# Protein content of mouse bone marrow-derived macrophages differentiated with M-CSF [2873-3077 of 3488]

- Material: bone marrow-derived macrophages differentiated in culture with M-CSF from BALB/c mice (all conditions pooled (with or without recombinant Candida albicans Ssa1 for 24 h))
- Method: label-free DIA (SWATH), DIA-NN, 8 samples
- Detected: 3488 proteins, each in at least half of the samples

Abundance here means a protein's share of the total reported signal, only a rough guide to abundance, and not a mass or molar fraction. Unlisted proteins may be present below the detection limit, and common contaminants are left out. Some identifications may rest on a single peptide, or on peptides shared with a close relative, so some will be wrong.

| Rank | Symbol | Accession | Amount (ppm) | Detected in |
| --- | --- | --- | --- | --- |
| 2873 | Dnm3 | Q8BZ98 | 32 | 8/8 |
| 2874 | Pstpip2 | Q99M15 | 32 | 6/8 |
| 2875 | Dip2b | Q3UH60 | 32 | 7/8 |
| 2876 | Mthfs | Q9D110 | 32 | 8/8 |
| 2877 | Gga3 | Q8BMI3 | 32 | 7/8 |
| 2878 | Eif4g3 | Q80XI3 | 32 | 8/8 |
| 2879 | Oxsm | Q9D404 | 32 | 6/8 |
| 2880 | Xpo7 | Q9EPK7 | 32 | 7/8 |
| 2881 | Dnajc11 | Q5U458 | 32 | 6/8 |
| 2882 | Atp13a2 | Q9CTG6 | 32 | 6/8 |
| 2883 | Ptp4a1 | Q63739 | 32 | 6/8 |
| 2884 | Daxx | O35613 | 32 | 4/8 |
| 2885 | Bloc1s5 | Q8R015 | 32 | 7/8 |
| 2886 | Fam50a | Q9WV03 | 32 | 4/8 |
| 2887 | Dnph1 | Q80VJ3 | 32 | 7/8 |
| 2888 | Trip10 | Q8CJ53 | 32 | 6/8 |
| 2889 | Snapin | Q9Z266 | 32 | 5/8 |
| 2890 | Srp19 | Q9D7A6 | 32 | 6/8 |
| 2891 | Vps28 | Q9D1C8 | 32 | 7/8 |
| 2892 | Wdr12 | Q9JJA4 | 32 | 6/8 |
| 2893 | Cnn2 | Q08093 | 32 | 7/8 |
| 2894 | Borcs6 | Q9D6W8 | 31 | 6/8 |
| 2895 | Pdpr | Q7TSQ8 | 31 | 6/8 |
| 2896 | Snx17 | Q8BVL3 | 31 | 8/8 |
| 2897 | Tbcel | Q8C5W3 | 31 | 5/8 |
| 2898 | Surf1 | P09925 | 31 | 6/8 |
| 2899 | Tmlhe | Q91ZE0 | 31 | 6/8 |
| 2900 | Gon7 | P0C8B4 | 31 | 5/8 |
| 2901 | Mrpl2 | Q9D773 | 31 | 6/8 |
| 2902 | Pfkfb4 | Q6DTY7 | 31 | 8/8 |
| 2903 | Bud31 | Q6PGH1 | 31 | 7/8 |
| 2904 | Scamp1 | Q8K021 | 31 | 7/8 |
| 2905 | Reep3 | Q99KK1 | 31 | 6/8 |
| 2906 | Dnajc19 | Q9CQV7 | 31 | 8/8 |
| 2907 | Casp7 | P97864 | 31 | 6/8 |
| 2908 | Mrps21 | P58059 | 31 | 7/8 |
| 2909 | Coa6 | Q8BGD8 | 31 | 6/8 |
| 2910 | Ogt | Q8CGY8 | 31 | 6/8 |
| 2911 | Rp2 | Q9EPK2 | 31 | 6/8 |
| 2912 | Nectin2 | P32507 | 31 | 8/8 |
| 2913 | Kif3b | Q61771 | 31 | 7/8 |
| 2914 | Mms19 | Q9D071 | 31 | 6/8 |
| 2915 | Agpat5 | Q9D1E8 | 31 | 6/8 |
| 2916 | Macrod1 | Q922B1 | 31 | 7/8 |
| 2917 | Yy1 | Q00899 | 31 | 8/8 |
| 2918 | Cdkn2aip | Q8BI72 | 31 | 8/8 |
| 2919 | Ube4b | Q9ES00 | 31 | 8/8 |
| 2920 | Dctn6 | Q9WUB4 | 30 | 7/8 |
| 2921 | Akap8 | Q9DBR0 | 30 | 8/8 |
| 2922 | Pum1 | Q80U78 | 30 | 7/8 |
| 2923 | Fmr1 | P35922 | 30 | 8/8 |
| 2924 | Pitpnm1 | O35954 | 30 | 7/8 |
| 2925 | Pithd1 | Q8BWR2 | 30 | 7/8 |
| 2926 | Ubxn4 | Q8VCH8 | 30 | 7/8 |
| 2927 | Tom1l2 | Q5SRX1 | 30 | 5/8 |
| 2928 | Bzw2 | Q91VK1 | 30 | 7/8 |
| 2929 | Dck | P43346 | 30 | 5/8 |
| 2930 | Hypk | Q9CR41 | 30 | 5/8 |
| 2931 | Ccdc88b | Q4QRL3 | 30 | 6/8 |
| 2932 | Xylt2 | Q9EPL0 | 30 | 6/8 |
| 2933 | Mix23 | Q8R3Q6 | 30 | 8/8 |
| 2934 | Pak1 | O88643 | 30 | 7/8 |
| 2935 | Zranb2 | Q9R020 | 30 | 6/8 |
| 2936 | Stx5 | Q8K1E0 | 30 | 6/8 |
| 2937 | Iba57 | Q8CAK1 | 30 | 7/8 |
| 2938 | Echdc1 | Q9D9V3 | 30 | 7/8 |
| 2939 | Fkbp3 | Q62446 | 30 | 6/8 |
| 2940 | Arhgef10l | A2AWP8 | 30 | 6/8 |
| 2941 | Ppp1r8 | Q8R3G1 | 30 | 5/8 |
| 2942 | Ciao2b | Q9D187 | 30 | 7/8 |
| 2943 | Saraf | Q8R3Q0 | 29 | 7/8 |
| 2944 | Cog4 | Q8R1U1 | 29 | 7/8 |
| 2945 | Cnot1 | Q6ZQ08 | 29 | 6/8 |
| 2946 | Gde1 | Q9JL56 | 29 | 7/8 |
| 2947 | Runx1 | Q03347 | 29 | 7/8 |
| 2948 | Ermp1 | Q3UVK0 | 29 | 5/8 |
| 2949 | Hras | Q61411 | 29 | 4/8 |
| 2950 | Mfsd10 | Q9D2V8 | 29 | 5/8 |
| 2951 | Stx11 | Q9D3G5 | 29 | 6/8 |
| 2952 | Arhgap10 | Q6Y5D8 | 29 | 6/8 |
| 2953 | Add1 | Q9QYC0 | 29 | 6/8 |
| 2954 | Parp4 | E9PYK3 | 29 | 6/8 |
| 2955 | Zc3h4 | Q6ZPZ3 | 29 | 7/8 |
| 2956 | Cul4a | Q3TCH7 | 29 | 6/8 |
| 2957 | Phospho1 | Q8R2H9 | 29 | 7/8 |
| 2958 | Wdr45b | Q9CR39 | 29 | 8/8 |
| 2959 | Tpcn1 | Q9EQJ0 | 29 | 7/8 |
| 2960 | Mmp14 | P53690 | 29 | 4/8 |
| 2961 | Chmp6 | P0C0A3 | 29 | 8/8 |
| 2962 | Prkce | P16054 | 29 | 5/8 |
| 2963 | Cpsf2 | O35218 | 29 | 6/8 |
| 2964 | Tubb2b | Q9CWF2 | 29 | 7/8 |
| 2965 | Ascc2 | Q91WR3 | 29 | 6/8 |
| 2966 | Bst1 | Q64277 | 29 | 5/8 |
| 2967 | Mfsd1 | Q9DC37 | 29 | 6/8 |
| 2968 | Impact | O55091 | 29 | 6/8 |
| 2969 | Snx15 | Q91WE1 | 29 | 7/8 |
| 2970 | Isg20 | Q9JL16 | 29 | 4/8 |
| 2971 | Lmf2 | Q8C3X8 | 29 | 6/8 |
| 2972 | Elp3 | Q9CZX0 | 29 | 6/8 |
| 2973 | Fam114a2 | Q8VE88 | 29 | 5/8 |
| 2974 | Amfr | Q9R049 | 28 | 6/8 |
| 2975 | Stat5a | P42230 | 28 | 8/8 |
| 2976 | Cep170 | Q6A065 | 28 | 7/8 |
| 2977 | Nrbp1 | Q99J45 | 28 | 7/8 |
| 2978 | Tmx4 | Q8C0L0 | 28 | 8/8 |
| 2979 | Psmd10 | Q9Z2X2 | 28 | 7/8 |
| 2980 | Rbck1 | Q9WUB0 | 28 | 6/8 |
| 2981 | Prpsap1 | Q9D0M1 | 28 | 8/8 |
| 2982 | Slc29a3 | Q99P65 | 28 | 8/8 |
| 2983 | Irgq | Q8VIM9 | 28 | 6/8 |
| 2984 | Msto1 | Q2YDW2 | 28 | 7/8 |
| 2985 | Pik3r4 | Q8VD65 | 28 | 7/8 |
| 2986 | Ndufa8 | Q9DCJ5 | 28 | 4/8 |
| 2987 | Tbc1d22a | Q8R5A6 | 28 | 7/8 |
| 2988 | Exosc4 | Q921I9 | 28 | 7/8 |
| 2989 | Slc12a7 | Q9WVL3 | 28 | 7/8 |
| 2990 | Lcp2 | Q60787 | 28 | 5/8 |
| 2991 | Xpo5 | Q924C1 | 28 | 6/8 |
| 2992 | Abhd10 | Q6PE15 | 28 | 7/8 |
| 2993 | Cap2 | Q9CYT6 | 28 | 6/8 |
| 2994 | Ptafr | Q62035 | 28 | 6/8 |
| 2995 | Irf3 | P70671 | 27 | 5/8 |
| 2996 | Eci2 | Q9WUR2 | 27 | 7/8 |
| 2997 | Drap1 | Q9D6N5 | 27 | 6/8 |
| 2998 | Hpf1 | Q8CFE2 | 27 | 6/8 |
| 2999 | Evi2a | P20934 | 27 | 6/8 |
| 3000 | Wwp1 | Q8BZZ3 | 27 | 8/8 |
| 3001 | Nhlrc2 | Q8BZW8 | 27 | 6/8 |
| 3002 | Baz1b | Q9Z277 | 27 | 7/8 |
| 3003 | Sigmar1 | O55242 | 27 | 7/8 |
| 3004 | Tacc1 | Q6Y685 | 27 | 8/8 |
| 3005 | Csnk1a1 | Q8BK63 | 27 | 4/8 |
| 3006 | Mpc2 | Q9D023 | 27 | 7/8 |
| 3007 | Eif4a2 | P10630 | 27 | 6/8 |
| 3008 | Cenpa | O35216 | 27 | 7/8 |
| 3009 | Col6a1 | Q04857 | 27 | 6/8 |
| 3010 | Eng | Q63961 | 27 | 4/8 |
| 3011 | Rprd1b | Q9CSU0 | 27 | 6/8 |
| 3012 | Sars2 | Q9JJL8 | 27 | 6/8 |
| 3013 | Srsf4 | Q8VE97 | 27 | 8/8 |
| 3014 | Glul | P15105 | 27 | 5/8 |
| 3015 | Epn1 | Q80VP1 | 27 | 8/8 |
| 3016 | Mcm9 | Q2KHI9 | 27 | 8/8 |
| 3017 | Mmut | P16332 | 27 | 7/8 |
| 3018 | Denr | Q9CQJ6 | 27 | 6/8 |
| 3019 | Cab39 | Q06138 | 27 | 6/8 |
| 3020 | Lpgat1 | Q91YX5 | 27 | 7/8 |
| 3021 | Ppif | Q99KR7 | 26 | 6/8 |
| 3022 | Cuta | Q9CQ89 | 26 | 6/8 |
| 3023 | Mrpl23 | O35972 | 26 | 6/8 |
| 3024 | Fbxo6 | Q9QZN4 | 26 | 6/8 |
| 3025 | Lrrc8c | Q8R502 | 26 | 8/8 |
| 3026 | Dis3l2 | Q8CI75 | 26 | 6/8 |
| 3027 | Hectd1 | Q69ZR2 | 26 | 6/8 |
| 3028 | Scyl2 | Q8CFE4 | 26 | 7/8 |
| 3029 | Dnmt1 | P13864 | 26 | 6/8 |
| 3030 | Mob2 | Q8VI63 | 26 | 7/8 |
| 3031 | Tspo | P50637 | 26 | 6/8 |
| 3032 | Agfg1 | Q8K2K6 | 26 | 7/8 |
| 3033 | Matk | P41242 | 26 | 5/8 |
| 3034 | Acsl3 | Q9CZW4 | 26 | 6/8 |
| 3035 | Dop1b | Q3UHQ6 | 26 | 6/8 |
| 3036 | Cebpb | P28033 | 26 | 4/8 |
| 3037 | Plaat3 | Q8R3U1 | 26 | 4/8 |
| 3038 | Cog7 | Q3UM29 | 26 | 5/8 |
| 3039 | Fam3a | Q9D8T0 | 26 | 6/8 |
| 3040 | Mrpl39 | Q9JKF7 | 26 | 5/8 |
| 3041 | Emc3 | Q99KI3 | 26 | 7/8 |
| 3042 | Scaf4 | Q7TSH6 | 26 | 8/8 |
| 3043 | Tnpo3 | Q6P2B1 | 26 | 6/8 |
| 3044 | Cmc1 | Q9CPZ8 | 26 | 8/8 |
| 3045 | Cops7a | Q9CZ04 | 26 | 6/8 |
| 3046 | Unc119 | Q9Z2R6 | 26 | 5/8 |
| 3047 | Faf1 | P54731 | 26 | 7/8 |
| 3048 | Arap3 | Q8R5G7 | 26 | 5/8 |
| 3049 | Ndufa11 | Q9D8B4 | 26 | 5/8 |
| 3050 | Sumo1 | P63166 | 26 | 7/8 |
| 3051 | Fuca1 | Q99LJ1 | 26 | 5/8 |
| 3052 | Smad1/Smad5 | P70340 | 26 | 7/8 |
| 3053 | Wdfy4 | E9Q2M9 | 25 | 8/8 |
| 3054 | Rnf181 | Q9CY62 | 25 | 6/8 |
| 3055 | Wdr44 | Q6NVE8 | 25 | 6/8 |
| 3056 | Abhd4 | Q8VD66 | 25 | 7/8 |
| 3057 | Lig3 | P97386 | 25 | 4/8 |
| 3058 | Kifap3 | P70188 | 25 | 7/8 |
| 3059 | Trir | Q9D735 | 25 | 6/8 |
| 3060 | Ctdp1 | Q7TSG2 | 25 | 8/8 |
| 3061 | Arrdc1 | Q99KN1 | 25 | 7/8 |
| 3062 | Spryd7 | Q3TFQ1 | 25 | 7/8 |
| 3063 | Tmod1 | P49813 | 25 | 7/8 |
| 3064 | Mlkl | Q9D2Y4 | 25 | 6/8 |
| 3065 | Nexn | Q7TPW1 | 25 | 5/8 |
| 3066 | Stam2 | O88811 | 25 | 7/8 |
| 3067 | Galm | Q8K157 | 25 | 5/8 |
| 3068 | Znf622 | Q91VY9 | 25 | 5/8 |
| 3069 | Irf2bpl | Q8K3X4 | 25 | 6/8 |
| 3070 | Smarcc1 | P97496 | 25 | 7/8 |
| 3071 | Ccdc25 | Q78PG9 | 25 | 5/8 |
| 3072 | Golga7 | Q91W53 | 25 | 4/8 |
| 3073 | Ccz1 | Q8C1Y8 | 25 | 6/8 |
| 3074 | Pes1 | Q9EQ61 | 25 | 7/8 |
| 3075 | Ddx27 | Q921N6 | 25 | 7/8 |
| 3076 | Lair1 | Q8BG84 | 25 | 6/8 |
| 3077 | Tprkb | Q8QZZ7 | 25 | 5/8 |